# Suppressor of Ty 6 homolog (emb-5) in Caenorhabditis elegans [P34703]

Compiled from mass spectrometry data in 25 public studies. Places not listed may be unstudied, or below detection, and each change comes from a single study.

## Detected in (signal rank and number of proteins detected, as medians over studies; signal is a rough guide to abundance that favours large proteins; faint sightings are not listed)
• young adult | no. 1300 of 5200 (2 studies, 1000 to 1600)
• whole animal | no. 1500 of 5000 (3 studies, 1400 to 1600)
• embryo | no. 910 of 1900 (1 study)
• larva | no. 1200 of 3300 (1 study)
• gonad | no. 1200 of 2500 (1 study)
• whole organism | no. 1600 of 4100 (6 studies, 1400 to 2300)
• dauer larva | no. 1400 of 3100 (1 study)
• L4 larva | no. 2400 of 6000 (1 study)
• gravid adult | no. 2000 of 3400 (1 study)
• whole body | no. 2500 of 5200 (6 studies, 810 to 3300)

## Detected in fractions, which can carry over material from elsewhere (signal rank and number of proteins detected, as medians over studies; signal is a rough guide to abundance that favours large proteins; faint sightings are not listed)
• whole-animal lysate, soluble fraction | no. 1000 of 4000 (1 study)

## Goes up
• day 6 vs day 0, wild type — insoluble protein aggregates from Caenorhabditis elegans — 1.6× (n=3)
• added Sip1 vs no added chaperone — insoluble fraction of lysate from non-synchronized hsp-17 deletion Caenorhabditis elegans heated at 37 °C — 2.5× (n=4)
• adult day 12 vs adult day 2, both control RNAi — whole adult Caenorhabditis elegans worms fed E. coli HT115 — 1.8× (n=5)

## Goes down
• added Sip1 vs no added chaperone — soluble fraction of lysate from non-synchronized hsp-17 deletion Caenorhabditis elegans heated at 37 °C — 1.7× (n=4)
• added Hsp16.2 vs no added chaperone — insoluble fraction of lysate from non-synchronized hsp-17 deletion Caenorhabditis elegans heated at 37 °C — 2.1× (n=4)
• tif-1A RNAi vs control RNAi at adult day 12 — whole adult Caenorhabditis elegans worms fed E. coli HT115 — 1.7× (n=5)

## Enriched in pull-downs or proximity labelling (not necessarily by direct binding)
• PID-1 immunoprecipitation from wild type vs from pid-1 mutant — anti-PID-1 immunoprecipitations from nongravid adult Caenorhabditis elegans extracts — 2× (n=4)
• Sip1 pull-down vs pre-immune serum control, at 37 °C — antiserum co-immunoprecipitations from lysate of mixed-stage Caenorhabditis elegans worms — 10× (n=3)
• Hsp16.2 pull-down vs pre-immune serum control, at 37 °C — antiserum co-immunoprecipitations from lysate of mixed-stage Caenorhabditis elegans worms — 11× (n=3)
• UV-crosslinked vs non-crosslinked oligo(dT) capture, vhl-1(ok161) mutant — oligo(dT) pull-downs from young adult vhl-1(ok161) mutant Caenorhabditis elegans worms — 45× (n=2)
• RPB-9::OLLAS pull-down vs wild-type N2 control pull-down — anti-OLLAS pull-downs from young adult Caenorhabditis elegans — 3.6× (n=4, technical repeats)

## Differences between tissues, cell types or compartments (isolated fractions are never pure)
• gonad vs intestine, single-worm tissue — Caenorhabditis elegans — 15× higher (n=6)
• gonad vs intestine, tissue pooled from five worms — Caenorhabditis elegans — 19× higher (n=4)